CFAP276 (Cilia- and flagella-associated protein 276) in Homo sapiens [Q5T5A4]

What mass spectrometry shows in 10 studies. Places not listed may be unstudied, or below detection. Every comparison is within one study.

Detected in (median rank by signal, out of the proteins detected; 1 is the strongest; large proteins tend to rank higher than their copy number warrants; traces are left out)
nasal epithelium ALI culture; #1000 of 4300 (1 study)
nasal epithelium ALI culture (Homo sapiens with Severe acute respiratory syndrome coronavirus 2); #1100 of 4300 (1 study)
sperm; #1300 of 4000 (7 studies, 530 to 2500)
air-liquid interface bronchial epithelial cultures (Homo sapiens with Rhinovirus C); #1100 of 1900 (1 study)

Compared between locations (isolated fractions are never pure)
FOXJ1-positive vs FOXJ1-negative epithelium — laser-microdissected epithelial cells from human fallopian tube lesions and high-grade serous carcinoma — 2.1-fold higher (n=25)